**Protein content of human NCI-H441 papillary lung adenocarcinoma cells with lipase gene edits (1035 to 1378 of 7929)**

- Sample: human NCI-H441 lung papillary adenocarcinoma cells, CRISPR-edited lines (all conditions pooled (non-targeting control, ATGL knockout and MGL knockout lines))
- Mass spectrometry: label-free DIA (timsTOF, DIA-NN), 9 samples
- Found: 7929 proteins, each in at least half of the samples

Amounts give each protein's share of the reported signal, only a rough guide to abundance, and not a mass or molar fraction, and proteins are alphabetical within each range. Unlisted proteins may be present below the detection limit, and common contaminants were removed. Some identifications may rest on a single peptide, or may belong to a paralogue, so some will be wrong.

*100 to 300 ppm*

- ABCC3
- ABCF1
- ABCF2
- ACAT2
- ACTC1
- ADGRF1
- ADH5
- AGK
- AGTRAP
- ALDH3A2
- ALDH3B1
- ALYREF
- ANP32E
- AP2A1
- AP2M1
- AP2S1
- APEH
- ARF6
- ARHGAP17
- ARHGEF2
- ARL3
- ARPC1B
- ARPC2
- ATL3
- ATOX1
- ATP5F1C
- ATP6V1A
- ATP6V1G1
- ATXN2L
- B3GNT6
- BAG3
- BAG6
- BUB3
- C11orf54
- CBR1
- CBX3
- CBX5
- CD151
- CD55
- CD63
- CDC5L
- CELF1
- CHMP5
- CHP1
- CLINT1
- CNOT1
- CNPY2
- COLGALT1
- COPG2
- COPZ1
- COX20
- COX6B1
- CPSF7
- CRYBG1
- CRYZ
- CSDE1
- CYCS
- DAP3
- DCPS
- DDI2
- DDX18
- DDX23
- DDX27
- DENR
- DHCR24
- DHRS7
- DKC1
- DNAJA3
- DNAJB11
- DPM1
- DPYSL3
- DR1
- DRG2
- DYNLL1
- DYNLRB1
- EBNA1BP2
- ECPAS
- EEF1E1
- EHD1
- EHD4
- EI24
- EIF2A
- EIF3D
- EIF3I
- EIF3J
- EIF3M
- ELOB
- ELOC
- EMG1
- EML4
- EML5
- ENY2
- EPHA2
- EPS15L1
- ERAP1
- ERH
- ERP44
- ESD
- ESRP1
- ESYT1
- EXOC3
- EXOC4
- FAHD1
- FDFT1
- FKBP8
- FLOT1
- FLOT2
- FUCA1
- GALE
- GAPVD1
- GAR1
- GFM1
- GFUS
- GGH
- GLS
- GMDS
- GOLM1
- GOT1
- GRSF1
- GSS
- GSTK1
- HAT1
- HCFC1
- HDLBP
- HIBCH
- HINT1
- HK2
- HNRNPH2
- HUWE1
- IARS2
- IFI35
- IFT27
- IGBP1
- IK
- INF2
- IPO8
- ISOC1
- ITPA
- KIF5B
- KLC1
- KTN1
- LAMA3
- LAMB3
- LAMTOR1
- LIMA1
- LNPEP
- LONP1
- LRATD2
- LRBA
- LSM4
- LYPLA2
- MAN1A1
- MANF
- MAP2K1
- MCCC2
- METAP1
- MKI67
- MOGS
- MPI
- MRPL16
- MRPL17
- MSH6
- MT-ATP6
- MTHFD2
- MTREX
- MVB12A
- MVK
- MYCBP
- MYDGF
- MYH14
- MYO1B
- MYO6
- NAP1L4
- NAT10
- NDUFA5
- NDUFAF2
- NDUFB10
- NDUFB6
- NDUFS2
- NDUFV1
- NEDD8
- NIPSNAP1
- NIT2
- NKX2-1
- NLN
- NLRP2
- NOL3
- NOMO1
- NOP56
- NPLOC4
- NUBP1
- NUCB1
- NUCB2
- OCIAD2
- OGFR
- OSBP
- PAIP1
- PAPSS1
- PBDC1
- PCBD1
- PCMT1
- PCNP
- PDHA1
- PDHB
- PFAS
- PFDN4
- PGM2
- PIGS
- PKP3
- PNP
- POLD1
- POLR1C
- POR
- PPME1
- PPP1R12A
- PPP1R7
- PPP4R1
- PREP
- PRKAR2A
- PRMT1
- PRMT5
- PRRC1
- PRRC2A
- PSAT1
- PSIP1
- PSMA3
- PSMB2
- PSMC4
- PSMD14
- PSMD4
- PSMD8
- PSME2
- PSME3
- PTK2
- PTPA
- QARS1
- QSOX1
- RAB10
- RAB11FIP1
- RAB14
- RAB18
- RAB1A
- RAB25
- RAB27B
- RAB33B
- RAB5C
- RANBP6
- RANGAP1
- RBM28
- RBM8A
- REEP5
- RFC2
- RFC4
- RFC5
- RHEB
- RO60
- RPA1
- RPA2
- RPA3
- RPL39/RPL39P5
- RPS23
- RRM2
- RRP1
- SART3
- SBDS
- SCYL1
- SDC1
- SDC4
- SDHA
- SEC11A
- SEC24D
- SEMA4B
- SEPTIN11
- SF3A1
- SF3A3
- SF3B5
- SGPL1
- SGSH
- SGTA
- SH3BGRL
- SKIC2
- SLC16A3
- SLC25A10
- SLC25A6
- SLC44A1
- SMARCA5
- SMARCC2
- SMC1A
- SNRPA
- SNRPD1
- SNX2
- SNX5
- SP100
- SPCS2
- SPCS3
- SPINT1
- SRP54
- SRSF10
- SRSF11
- SRSF5
- SSB
- STAU1
- STEAP4
- STK39
- STRAP
- SUCLG2
- SUGT1
- SULT1A1
- SYNGR2
- TAPBP
- TARDBP
- TBL3
- TCERG1
- TCOF1
- TFPI2
- THRAP3
- TIAL1
- TK1
- TMEM165
- TMEM43
- TMOD3
- TNPO3
- TOMM40
- TOMM70
- TTC1
- TUBA1A
- UBAP2L
- UBR4
- UFL1
- UMPS
- UNC45A
- UPF1
- UQCRB
- UQCRC1
- USP10
- VASP
- VPS29
- VRK1
- WASF2
- XPO1
- YAP1
- YWHAB
- ZMPSTE24
- ZYX